**Macaca mulatta MYO1C – Unconventional myosin-Ic [H9Z082]**

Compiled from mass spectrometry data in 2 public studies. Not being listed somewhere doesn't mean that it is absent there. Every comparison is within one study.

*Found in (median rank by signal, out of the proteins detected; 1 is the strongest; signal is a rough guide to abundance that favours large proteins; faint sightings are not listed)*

lung  rank 110 of 6200 (1 study)
aortic arch  rank 190 of 4800 (1 study)
carotid artery  rank 240 of 4500 (1 study)
femoral artery  rank 250 of 3500 (1 study)
femoral vein  rank 270 of 3300 (1 study)
fallopian tube  rank 400 of 6400 (1 study)
stomach  rank 440 of 6600 (1 study)
cecum  rank 440 of 6500 (1 study)
uterus  rank 380 of 4800 (1 study)
thyroid gland  rank 390 of 5000 (1 study)
ovary  rank 370 of 4400 (1 study)
ileocecum  rank 500 of 5300 (1 study)
spleen  rank 650 of 6400 (1 study)
duodenum  rank 740 of 5900 (1 study)
skin of back  rank 740 of 5300 (1 study)
thymus  rank 870 of 6800 (1 study)
adrenal gland  rank 920 of 7100 (1 study)
facial skin  rank 680 of 3400 (1 study)
heart  rank 680 of 3300 (1 study)
kidney  rank 1000 of 5900 (1 study)
pancreas  rank 1100 of 5300 (1 study)
liver  rank 1300 of 4900 (1 study)
pituitary gland  rank 1700 of 7200 (1 study)
seminal plasma  rank 1000 of 1600 (1 study)
skeletal muscle  rank 1300 of 2000 (1 study)
supramarginal gyrus  rank 3700 of 6200 (1 study)
hippocampus  rank 3700 of 5800 (1 study)
hypothalamus  rank 4000 of 6100 (1 study)
superior temporal gyrus  rank 4100 of 6000 (1 study)